**Tep2 – CD109 antigen, Drosophila melanogaster [Q9NFV7]**

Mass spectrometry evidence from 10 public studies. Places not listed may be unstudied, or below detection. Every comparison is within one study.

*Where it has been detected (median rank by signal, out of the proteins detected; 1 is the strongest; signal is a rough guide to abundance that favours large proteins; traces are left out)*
* prepupa — #770 of 6900 (1 study)
* larva — #1000 of 5100 (2 studies, 440 to 1600)
* flight muscle — #860 of 2200 (1 study)
* head — #1300 of 5300 (3 studies, 810 to 2400)
* testis — #1800 of 5700 (1 study)
* whole body — #1800 of 4900 (2 studies, 900 to 2700)

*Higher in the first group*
* P. entomophila infection (16 h) vs uninfected [dissected guts of adult female Drosophila melanogaster]: 1.6× (n=5)

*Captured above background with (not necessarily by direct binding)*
* Golgi Mgat2-TurboID vs cytosolic V5-TurboID labeling [NeutrAvidin pull-downs of biotinylated proteins from fat body of Drosophila melanogaster larvae 6 h after wing imaginal disc ablation]: quantified only in Golgi Mgat2-TurboID (n=3)
* ER BirA*G3-ER vs cytosolic V5-TurboID labeling [NeutrAvidin pull-downs of biotinylated proteins from fat body of Drosophila melanogaster larvae 6 h after wing imaginal disc ablation]: quantified only in ER BirA*G3 (n=3)
* Golgi Mgat2-TurboID vs lacZ without TurboID [NeutrAvidin pull-downs of biotinylated proteins from fat body of Drosophila melanogaster larvae 6 h after wing imaginal disc ablation]: quantified only in Golgi Mgat2-TurboID (n=3)
* Golgi Mgat2-TurboID vs cytosolic V5-TurboID labeling [NeutrAvidin pull-downs of biotinylated proteins from fat body of Drosophila melanogaster larvae 0 h after wing imaginal disc ablation]: 110× (n=3); this study has 4 more such comparisons
* Golgi Mgat2-TurboID vs lacZ control without TurboID [biotinylated proteins pulled down from larval hemolymph of Drosophila melanogaster expressing a biotin ligase in the fat body]: 40× (n=3)
* Golgi Mgat2-TurboID vs cytosolic V5-TurboID [biotinylated proteins pulled down from larval hemolymph of Drosophila melanogaster expressing a biotin ligase in the fat body]: 15× (n=3)
* ER BirA*G3-ER vs lacZ control without TurboID [biotinylated proteins pulled down from larval hemolymph of Drosophila melanogaster expressing a biotin ligase in the fat body]: 17× (n=3)